**Pyrococcus furiosus PF1605 (hypothetical protein PF1605) [AAL81729.1]**

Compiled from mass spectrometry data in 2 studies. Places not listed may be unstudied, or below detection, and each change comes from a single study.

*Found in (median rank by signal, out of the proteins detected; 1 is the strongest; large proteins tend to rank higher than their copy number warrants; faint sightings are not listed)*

cultured cells: #230 of 780 (2 studies, 140 to 320)

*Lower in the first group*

severe heat shock (1 h) vs control — Pyrococcus furiosus DSM 3638 cells — 4.1x (n=2)
severe heat shock (2 h) vs control — Pyrococcus furiosus DSM 3638 cells — 5.7x (n=2)
severe heat shock (3 h) vs control — Pyrococcus furiosus DSM 3638 cells — 6.4x (n=2)